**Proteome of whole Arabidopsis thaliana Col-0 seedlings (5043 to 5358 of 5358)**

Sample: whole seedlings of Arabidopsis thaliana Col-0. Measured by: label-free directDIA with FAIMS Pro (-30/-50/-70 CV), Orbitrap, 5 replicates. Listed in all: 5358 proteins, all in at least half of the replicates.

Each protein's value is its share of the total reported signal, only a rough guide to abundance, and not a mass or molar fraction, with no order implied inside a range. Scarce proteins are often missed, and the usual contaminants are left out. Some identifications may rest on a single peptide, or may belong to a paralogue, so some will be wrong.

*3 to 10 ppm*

| id | protein |
| --- | --- |
| ACBP1 | Acyl-CoA-binding domain-containing protein 1 |
| APK1 | Adenylyl-sulfate kinase 1, chloroplastic |
| AT1G08530 | chitinase-like protein |
| At1g26170 | ARM repeat superfamily protein |
| At1g26690 | Transmembrane emp24 domain-containing protein p24delta9 |
| At1g67325 | RanBP2-type zinc finger protein At1g67325 |
| At1g71840 | transducin family protein / WD-40 repeat family protein |
| AT1G74530 | transmembrane protein |
| AT2G19880 | Nucleotide-diphospho-sugar transferases superfamily protein |
| At3g04470 | Ankyrin repeat family protein |
| At3g18940 | clast3-like protein |
| At3g23310 | AGC (cAMP-dependent%2C cGMP-dependent and protein kinase C) kinase family protein |
| At3g27180 | S-adenosyl-L-methionine-dependent methyltransferases superfamily protein |
| At3g58600 | Adaptin ear-binding coat-associated protein 1 NECAP-1 |
| At3g62160 | HXXXD-type acyl-transferase family protein |
| AT4G32590 | 2Fe-2S ferredoxin-like superfamily protein |
| AT5G05570 | transducin family protein / WD-40 repeat family protein |
| At5g15980 | Small ribosomal subunit protein mS81 (rPPR8) |
| At5g16890 | Exostosin family protein |
| AT5G55125 | Ribosomal protein L31 |
| BBR | E3 ubiquitin ligase BIG BROTHER-related |
| CAMTA5 | Calmodulin-binding transcription activator 5 |
| CKL2 | Casein kinase 1-like protein 2 |
| CST | Probable serine/threonine-protein kinase CST |
| DCL4 | Dicer-like protein 4 |
| EHD2 | EH domain-containing protein 2 |
| OFUT29 | O-fucosyltransferase 29 |
| RD22 | BURP domain protein RD22 |
| RPL35D | Large ribosomal subunit protein uL29w |

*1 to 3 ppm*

| gene or accession | protein name |
| --- | --- |
| AAO1 | Indole-3-acetaldehyde oxidase |
| ABCB20 | ABC transporter B family member 20 |
| ABCC10 | ABC transporter C family member 10 |
| ABCC5 | ABC transporter C family member 5 |
| ADF4 | Actin-depolymerizing factor 4 |
| AERO2 | Endoplasmic reticulum oxidoreductin-2 |
| AHP3 | Histidine-containing phosphotransfer protein 3 |
| AL4 | PHD finger protein ALFIN-LIKE 4 |
| APT2 | Adenine phosphoribosyltransferase 2 |
| APUM2 | Pumilio homolog 2 |
| APUM6 | Pumilio homolog 6, chloroplastic |
| ARID4 | AT-rich interactive domain-containing protein 4 |
| ARP | DNA-(apurinic or apyrimidinic site) endonuclease, chloroplastic |
| ASG2 | Protein ALTERED SEED GERMINATION 2 |
| At1g09520 | (thale cress) hypothetical protein |
| At1g13130 | Cellulase (glycosyl hydrolase family 5) protein |
| AT1G16270 | kinase superfamily with octicosapeptide/Phox/Bem1p domain-containing protein |
| AT1G19010 | Uncharacterized protein At1g19010 |
| At1g21770 | Acyl-CoA N-acyltransferases (NAT) superfamily protein |
| AT1G22060 | sporulation-specific protein |
| AT1G22200 | Endoplasmic reticulum vesicle transporter protein |
| AT1G34540.1 | cytochrome P450%2C family 94%2C subfamily D%2C polypeptide 1 |
| At1g48840 | heat-inducible transcription repressor (DUF639) |
| At1g48950 | C3HC zinc finger-like protein |
| AT1G51400.1 | Photosystem II 5 kD protein |
| At1g51650 | ATP synthase subunit epsilon, mitochondrial |
| AT1G55830 | coiled-coil protein |
| At1g59600 | ZCW7 |
| At1g61400/At1g61430 | G-type lectin S-receptor-like serine/threonine-protein kinase At1g61400 |
| At1g62630 | Probable disease resistance protein At1g62630 |
| At1g68070 | Zinc finger%2C C3HC4 type (RING finger) family protein |
| At1g71350 | eukaryotic translation initiation factor SUI1 family protein |
| AT1G77520 | O-methyltransferase family protein |
| AT1G78040 | Pollen Ole e 1 allergen and extensin family protein |
| At1g78230 | Outer arm dynein light chain 1 protein |
| At1g78800 | UDP-Glycosyltransferase superfamily protein |
| At2g15240 | UNC-50 family protein |
| At2g18900 | Transducin/WD40 repeat-like superfamily protein |
| AT2G22795 | Uncharacterized protein |
| At2g23120 | Late embryogenesis abundant protein%2C group 6 |
| At2g23540 | GDSL esterase/lipase At2g23540 |
| AT2G24290 | ubiquitin-associated protein (DUF1068) |
| AT2G25730 | zinc finger FYVE domain protein |
| At2g26110 | bromodomain protein (DUF761) |
| At2g32600 | hydroxyproline-rich glycoprotein family protein |
| AT2G34310 | Uncharacterized protein |
| AT2G35820 | ureidoglycolate hydrolase |
| At2g44200 | pre-mRNA splicing factor domain-containing protein |
| AT2G45510.1 | cytochrome P450%2C family 704%2C subfamily A%2C polypeptide 2 |
| AT3G01060 | lysine-tRNA ligase |
| AT3G10840 | alpha/beta-Hydrolases superfamily protein |
| AT3G15350 | Core-2/I-branching beta-1%2C6-N-acetylglucosaminyltransferase family protein |
| At3g15590 | Pentatricopeptide repeat-containing protein At3g15590, mitochondrial |
| At3g19650 | cyclin-like protein |
| At3g21810 | Zinc finger CCCH domain-containing protein 40 |
| AT3G24180 | Beta-glucosidase%2C GBA2 type family protein |
| AT3G27325 | hydrolases%2C acting on ester bond |
| At3g27700 | Zinc finger CCCH domain-containing protein 41 |
| AT3G28720 | transmembrane protein |
| At3g29370 | P1R3 |
| AT3G43880.1 | hypothetical protein |
| At3g45310 | Thiol protease aleurain-like |
| AT3G46450 | SEC14 cytosolic factor family protein / phosphoglyceride transfer family protein |
| AT3G46950.1 | Mitochondrial transcription termination factor family protein |
| AT3G52050 | 5'-3' exonuclease family protein |
| At3g55960 | Haloacid dehalogenase-like hydrolase (HAD) superfamily protein |
| AT3G57000.1 | nucleolar essential protein-like protein |
| AT3G60450 | Phosphoglycerate mutase family protein |
| At4g02220 | zinc finger (MYND type) family protein / programmed cell death 2 C-terminal domain-containing protein |
| AT4G04940 | transducin family protein / WD-40 repeat family protein |
| AT4G05440.1 | temperature sensing protein-like protein |
| AT4G12290.1 | Copper amine oxidase family protein |
| AT4G24175 | kinesin-like protein |
| At4g26620 | Sucrase/ferredoxin-like family protein |
| At4g28400 | Probable protein phosphatase 2C 58 |
| AT4G31115 | DUF1997 family protein%2C putative (DUF1997) |
| AT4G37370.1 | cytochrome P450%2C family 81%2C subfamily D%2C polypeptide 8 |
| At4g38062 | Uncharacterized protein At4g38062 |
| At4g38760 | nucleoporin (DUF3414) |
| At5g01210 | HXXXD-type acyl-transferase family protein |
| At5g01230 | S-adenosyl-L-methionine-dependent methyltransferases superfamily protein |
| AT5G01400.1 | HEAT repeat-containing protein |
| At5g04060 | Probable methyltransferase PMT7 |
| At5g05990 | Mitochondrial glycoprotein family protein |
| AT5G08440 | transmembrane protein |
| At5g10830 | S-adenosyl-L-methionine-dependent methyltransferases superfamily protein |
| AT5G11580 | Regulator of chromosome condensation (RCC1) family protein |
| At5g15025 | paired amphipathic helix Sin3-like protein |
| At5g15750 | Alpha-L RNA-binding motif/Ribosomal protein S4 family protein |
| At5g16930 | AAA-type ATPase family protein |
| AT5G17910.1 | cardiomyopathy-associated protein |
| At5g18200 | ADP-glucose phosphorylase |
| At5g19130 | GPI transamidase component family protein / Gaa1-like family protein |
| At5g19485 | transferases/nucleotidyltransferase |
| AT5G20220 | zinc knuckle (CCHC-type) family protein |
| At5g23110 | Zinc finger%2C C3HC4 type (RING finger) family protein |
| AT5G24810 | ABC1 family protein |
| AT5G25770 | alpha/beta-Hydrolases superfamily protein |
| AT5G37290 | ARM repeat superfamily protein |
| At5g38360 | alpha/beta-Hydrolases superfamily protein |
| At5g38840 | SMAD/FHA domain-containing protein |
| AT5G44080.1 | Basic-leucine zipper (bZIP) transcription factor family protein |
| AT5G55530 | Calcium-dependent lipid-binding (CaLB domain) family protein |
| At5g56140 | KH domain-containing protein At5g56140 |
| At5g57610 | kinase superfamily with octicosapeptide/Phox/Bem1p domain-containing protein |
| At5g61450 | P-loop containing nucleoside triphosphate hydrolases superfamily protein |
| AT5G62840 | Phosphoglycerate mutase family protein |
| At5g63280 | C2H2-like zinc finger protein |
| At5g63410 | Leucine-rich repeat protein kinase family protein |
| At5g66470 | GTPase ERA-like, chloroplastic |
| ATG7 | Ubiquitin-like modifier-activating enzyme atg7 |
| ATX2 | Histone-lysine N-methyltransferase ATX2 |
| B3GALT12 | Probable beta-1,3-galactosyltransferase 12 |
| BRN1 | RNA-binding protein BRN1 |
| CBP60B | Calmodulin-binding protein 60 B |
| CBP60C | Calmodulin-binding protein 60 C |
| CBSCBS2 | SNF1-related protein kinase regulatory subunit gamma-1-like |
| CBSDUFCH2 | DUF21 domain-containing protein At1g55930, chloroplastic |
| CBSX6 | CBS domain-containing protein CBSX6 |
| CCR4-6 | Carbon catabolite repressor protein 4 homolog 6 |
| CDS4/CDS5 | Phosphatidate cytidylyltransferase 4, chloroplastic |
| CEN | Protein CENTRORADIALIS-like |
| CENH3 | Histone H3-like centromeric protein CENH3 |
| CPK6 | Calcium-dependent protein kinase 6 |
| CRSP | CO(2)-response secreted protease |
| CXE2 | Probable carboxylesterase 2 |
| CYB561C | Probable transmembrane ascorbate ferrireductase 3 |
| CYCH1-1 | Cyclin-H1-1 |
| CYCT1-5 | Cyclin-T1-5 |
| CYP705A22 | Cytochrome P450 705A22 |
| CYP71B2 | Cytochrome P450 71B2 |
| DER1 | Derlin-1 |
| DOT2 | SART-1 family protein DOT2 |
| DXO1 | NAD-capped RNA hydrolase DXO1 |
| EMB2453 | Pentatricopeptide repeat-containing protein At4g39620, chloroplastic |
| ER-ANT1 | ADP,ATP carrier protein ER-ANT1 |
| EREL1 | PX domain-containing protein EREL1 |
| ESD4 | Ubiquitin-like-specific protease ESD4 |
| FAMT | Farnesoic acid carboxyl-O-methyltransferase |
| FAR3 | Fatty acyl-CoA reductase 3 |
| FLS2 | LRR receptor-like serine/threonine-protein kinase FLS2 |
| FPP4 | Filament-like plant protein 4 |
| GCP3 | Gamma-tubulin complex component 3 |
| GFA2 | Chaperone protein dnaJ GFA2, mitochondrial |
| GIP1 | GBF-interacting protein 1 |
| GSTU10 | Glutathione S-transferase U10 |
| GT-2 | Trihelix transcription factor GT-2 |
| HAB2 | Protein phosphatase 2C 7 |
| HIRA | Protein HIRA |
| HOS15 | WD40 repeat-containing protein HOS15 |
| HPTG1 | Hydroxyproline O-galactosyltransferase HPGT1 |
| HSL1 | Receptor-like protein kinase HSL1 |
| HSP18.5 | 18.5 kDa class IV heat shock protein |
| HVA22A | HVA22-like protein a |
| HXK3 | Hexokinase-3 |
| IDN2 | Protein INVOLVED IN DE NOVO 2 |
| IF3-1 | Translation initiation factor IF3-1, mitochondrial |
| ILP1 | Transcriptional repressor ILP1 |
| KLCR3 | Protein KINESIN LIGHT CHAIN-RELATED 3 |
| LARP1C | La-related protein 1C |
| LARP6A | La-related protein 6A |
| LLP | Lectin-like protein |
| LOG2 | Probable E3 ubiquitin-protein ligase LOG2 |
| LON2 | Lon protease homolog 2, peroxisomal |
| LTPG22 | Non-specific lipid transfer protein GPI-anchored 22 |
| LYM3 | LysM domain-containing GPI-anchored protein 3 |
| MBD2 | Methyl-CpG-binding domain-containing protein 2 |
| MBS2 | Protein METHYLENE BLUE SENSITIVITY 2 |
| MEBL | Membrane protein of ER body-like protein |
| MED18 | Mediator of RNA polymerase II transcription subunit 18 |
| MED6 | Mediator of RNA polymerase II transcription subunit 6 |
| MOS2 | Protein MOS2 |
| MSRB1 | Peptide methionine sulfoxide reductase B1, chloroplastic |
| NCBP | Eukaryotic translation initiation factor NCBP |
| NFYB2 | Nuclear transcription factor Y subunit B-2 |
| NRPB11 | DNA-directed RNA polymerases II, IV and V subunit 11 |
| NUDT2 | Nudix hydrolase 2 |
| NUP214 | Nuclear pore complex protein NUP214 |
| OCP3 | Protein OVEREXPRESSOR OF CATIONIC PEROXIDASE 3 |
| OEP61 | Outer envelope protein 61 |
| OFUT15 | O-fucosyltransferase 15 |
| OPR2 | 12-oxophytodienoate reductase 2 |
| PAP10 | Purple acid phosphatase 10 |
| PAP24 | Probable inactive purple acid phosphatase 24 |
| PAT09 | Probable protein S-acyltransferase 9 |
| PCMP-H33 | Pentatricopeptide repeat-containing protein At2g29760, chloroplastic |
| PER38 | Peroxidase 38 |
| PFD3 | Prefoldin subunit 3 |
| PILS5 | Protein PIN-LIKES 5 |
| PMD1 | Peroxisomal and mitochondrial division factor 1 |
| PRDA1 | Protein PEP-RELATED DEVELOPMENT ARRESTED 1, chloroplastic |
| PRP40A | Pre-mRNA-processing protein 40A |
| PUB41 | U-box domain-containing protein 41 |
| PUMP2 | Mitochondrial uncoupling protein 2 |
| PVA22 | Vesicle-associated protein 2-2 |
| PVA42 | Vesicle-associated protein 4-2 |
| RABA1C | Ras-related protein RABA1c |
| RALFL22 | Protein RALF-like 22 |
| RAP74 | Transcription initiation factor IIF subunit alpha |
| RBCX1 | Chaperonin-like RBCX protein 1, chloroplastic |
| REM4.2 | Remorin 4.2 |
| RH30 | DEAD-box ATP-dependent RNA helicase 30 |
| RH5 | DEAD-box ATP-dependent RNA helicase 5 |
| RLF | Cytochrome b5 domain-containing protein RLF |
| RPL8B | Large ribosomal subunit protein uL2y |
| RPN8B | 26S proteasome non-ATPase regulatory subunit 7 homolog B |
| RPP13 | Disease resistance protein RPP13 |
| RPP13L4 | Disease resistance RPP13-like protein 4 |
| RPT6B | 26S proteasome regulatory subunit 8 homolog B |
| RRP6L2 | Protein RRP6-like 2 |
| RTM2 | Protein RESTRICTED TEV MOVEMENT 2 |
| SAMC1 | S-adenosylmethionine carrier 1, chloroplastic/mitochondrial |
| SAUR50 | Auxin-responsive protein SAUR50 |
| SBT2.6 | Subtilisin-like protease SBT2.6 |
| SCC3 | Sister-chromatid cohesion protein 3 |
| SCYL2A | SCY1-like protein 2 A |
| SK1 | Shikimate kinase 1, chloroplastic |
| SK2 | Shikimate kinase 2, chloroplastic |
| SLP1 | Shewanella-like protein phosphatase 1 |
| SNX2A | Sorting nexin 2A |
| SURF1 | Surfeit locus protein 1 |
| SUVR2 | Probable inactive histone-lysine N-methyltransferase SUVR2 |
| SWA2 | Protein SLOW WALKER 2 |
| SWI3D | SWI/SNF complex subunit SWI3D |
| SYD | Chromatin structure-remodeling complex protein SYD |
| TAF2 | Transcription initiation factor TFIID subunit 2 |
| TPR4 | Topless-related protein 4 |
| TRM112A | Multifunctional methyltransferase subunit TRM112 homolog A |
| UBP2 | Ubiquitin carboxyl-terminal hydrolase 2 |
| UGT73B2 | UDP-glucosyl transferase 73B2 |
| UGT73B4 | UDP-glycosyltransferase 73B4 |
| VAR3 | Zinc finger protein VAR3, chloroplastic |
| VPS53 | Vacuolar protein sorting-associated protein 53 A |
| WEB1 | Protein WEAK CHLOROPLAST MOVEMENT UNDER BLUE LIGHT 1 |
| WIP3 | WPP domain-interacting protein 3 |
| WRKY1 | WRKY transcription factor 1 |
| XCT | Protein XAP5 CIRCADIAN TIMEKEEPER |

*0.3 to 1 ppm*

| gene | description |
| --- | --- |
| At1g30440 | BTB/POZ domain-containing protein At1g30440 |
| AT1G65540.1 | LETM1-like protein |
| At1g72740 | Telomere repeat-binding factor 5 |
| At2g21440 | RNA-binding (RRM/RBD/RNP motifs) family protein |
| At3g05730 | Defensin-like protein 205 |
| At3g19895 | RING/U-box superfamily protein |
| At3g24040 | Core-2/I-branching beta-1%2C6-N-acetylglucosaminyltransferase family protein |
| At4g12170 | Thioredoxin superfamily protein |
| AT4G24200 | Transcription elongation factor (TFIIS) family protein |
| AT5G56020.1 | Got1/Sft2-like vescicle transport protein family |
| At5g64650 | Ribosomal protein L17 family protein |
| BGLU14/BGLU15/BGLU12/… | Beta-glucosidase 14 |
| BHLH7/LRL1/UNE12/… | Transcription factor bHLH7 |
| CCR4-2 | Carbon catabolite repressor protein 4 homolog 2 |
| CEPR2 | Receptor protein-tyrosine kinase CEPR2 |
| CSD3 | Superoxide dismutase [Cu-Zn] 3 |
| CYP71A12/CYP71A13 | Cytochrome P450 71A12 |
| EDR2 | Protein ENHANCED DISEASE RESISTANCE 2 |
| GASA10 | Gibberellin-regulated protein 10 |
| GATC | Glutamyl-tRNA(Gln) amidotransferase subunit C, chloroplastic/mitochondrial |
| GET3C | ATPase GET3C |
| GMD1 | GDP-mannose 4,6 dehydratase 1 |
| HDA5 | Histone deacetylase 5 |
| LECRK19 | L-type lectin-domain containing receptor kinase I.9 |
| LPP1 | Lipid phosphate phosphatase 1 |
| LPPG | Lipid phosphate phosphatase gamma |
| MO2 | Monooxygenase 2 |
| MTERF5 | Transcription termination factor MTERF5, chloroplastic |
| NAA20 | N-terminal acetyltransferase B complex catalytic subunit NAA20 |
| PAP17 | Purple acid phosphatase 17 |
| PCMP-H38 | Pentatricopeptide repeat-containing protein At5g48910 |
| PFD1 | Prefoldin subunit 1 |
| POT8 | Potassium transporter 8 |
| RBM25 | RNA-binding motif protein 25 |
| RCF3 | RNA-binding KH domain-containing protein RCF3 |
| RWA2 | Protein REDUCED WALL ACETYLATION 2 |
| SKI2 | DExH-box ATP-dependent RNA helicase DExH11 |
| TCP22 | Transcription factor TCP22 |
| TIM17-2 | Mitochondrial import inner membrane translocase subunit TIM17-2 |

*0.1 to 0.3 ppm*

| gene name | protein |
| --- | --- |
| At1g16520 | interactor of constitutive active ROPs protein |
| At3g17520 | Late embryogenesis abundant protein (LEA) family protein |
| LTPG5 | Non-specific lipid transfer protein GPI-anchored 5 |
| NUDT15 | Nudix hydrolase 15, mitochondrial |

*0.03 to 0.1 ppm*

| id | protein |
| --- | --- |
| AT1G80210.1 | Mov34/MPN/PAD-1 family protein |
| AT3G07195 | RPM1-interacting protein 4 (RIN4) family protein |
| AT4G08580 | microfibrillar-associated protein-like protein |
| AT5G11600 | Uncharacterized protein At5g11600 |
| BBD2 | Bifunctional nuclease 2 |

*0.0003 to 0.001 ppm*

| id | protein |
| --- | --- |
| At3g05727 | Defensin-like protein 204 |
| AT4G30480.2 | Tetratricopeptide repeat (TPR)-like superfamily protein |